TPD52 like 2 (TPD52L2) in Equus caballus

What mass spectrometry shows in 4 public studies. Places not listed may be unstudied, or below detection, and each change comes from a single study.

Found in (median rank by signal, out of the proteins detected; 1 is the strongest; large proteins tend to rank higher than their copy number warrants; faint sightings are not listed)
  superficial digital flexor tendon [no. 700 of 4600 (1 study)]
  deep digital flexor tendon [no. 750 of 3900 (1 study)]
  common digital extensor tendon [no. 760 of 3800 (1 study)]
  articular cartilage [no. 760 of 3000 (1 study)]
  left atrium [no. 1500 of 2800 (2 studies, 1100 to 1800)]
  right atrium [no. 1800 of 3000 (1 study)]